**CL 66:4**

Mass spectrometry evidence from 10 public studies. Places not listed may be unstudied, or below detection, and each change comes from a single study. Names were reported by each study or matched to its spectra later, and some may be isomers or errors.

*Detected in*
* Huh-7 Lok cells (Homo sapiens) — 2 studies
* eggs (Aedes albopictus) — 1 study
* Huh7 cells (Homo sapiens) — 1 study
* GSC 8-11 cells (Homo sapiens) — 1 study
* BT-549 cells (Homo sapiens) — 1 study
* liver (Mus musculus) — 1 study
* skeletal muscle (Mus musculus) — 1 study
* RAW264.7 cells (Mus musculus) — 1 study
* inguinal adipose tissue (Mus musculus) — 1 study
* perigonadal adipose tissue (Mus musculus) — 1 study
* cultured cells (Mycoplasma mycoides) — 1 study
* cultured cells (Streptococcus pyogenes) — 1 study

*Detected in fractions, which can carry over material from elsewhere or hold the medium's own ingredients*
* RAW264.7 cells, mitochondria (Mus musculus) — 1 study
* RAW264.7 cells, nucleus (Mus musculus) — 1 study

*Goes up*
* aged (112 weeks) vs young (8 weeks), in femoral muscle of male C57BL/6J mice: 1.8-fold (n=5)

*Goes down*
* FabT mutant vs wild type, grown in THY-Tween, in Streptococcus pyogenes M28PF1 cultures in THY-Tween medium: 3.6-fold (n=4)